== Uncharacterized protein (Amuc_2155), Akkermansia muciniphila ==

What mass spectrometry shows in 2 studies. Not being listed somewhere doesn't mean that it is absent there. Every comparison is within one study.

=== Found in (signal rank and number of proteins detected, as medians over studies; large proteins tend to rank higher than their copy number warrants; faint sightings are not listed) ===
  cultured cells	no. 810 of 1500 (1 study)

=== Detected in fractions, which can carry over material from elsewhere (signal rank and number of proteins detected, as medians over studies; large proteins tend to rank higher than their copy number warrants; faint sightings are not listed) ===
  cultured cells, extracellular vesicles	no. 120 of 1200 (1 study)

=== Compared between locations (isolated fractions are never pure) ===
  extracellular vesicles vs EV-free supernatant [secreted fractions of Akkermansia muciniphila culture medium]: 2.6-fold higher (n=3)